Proteasome subunit alpha type (PSMA1), Equus caballus

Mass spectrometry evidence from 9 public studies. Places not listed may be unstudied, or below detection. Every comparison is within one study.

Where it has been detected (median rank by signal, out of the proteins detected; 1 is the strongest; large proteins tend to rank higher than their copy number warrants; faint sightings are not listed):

  left atrium	#340 of 3100 (3 studies, 300 to 520)
  right atrium	#400 of 3900 (2 studies, 280 to 520)
  left ventricle	#410 of 3600 (2 studies, 320 to 500)
  right ventricle	#560 of 4600 (1 study)
  superficial digital flexor tendon	#580 of 4600 (1 study)
  common digital extensor tendon	#540 of 3800 (1 study)
  deep digital flexor tendon	#550 of 3900 (1 study)
  seminal plasma	#210 of 550 (1 study)
  myofibroblasts	#510 of 3200 (1 study)
  yolk sac fluid	#240 of 660 (1 study)
  articular cartilage	#520 of 3000 (1 study)
  endometrium	#490 of 2000 (1 study)